Felis catus Solute carrier family 25 member 12 (SLC25A12)

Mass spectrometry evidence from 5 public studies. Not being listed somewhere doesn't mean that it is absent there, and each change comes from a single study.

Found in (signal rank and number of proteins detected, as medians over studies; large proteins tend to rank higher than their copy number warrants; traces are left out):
* skeletal muscle: rank 170 of 2100 (1 study)
* heart: rank 220 of 530 (1 study)
* brain: rank 490 of 1300 (1 study)
* renal medulla: rank 760 of 2400 (1 study)
* renal cortex: rank 940 of 2600 (1 study)
* connective tissue: rank 940 of 1800 (1 study)
* oocytes: rank 1700 of 3200 (1 study)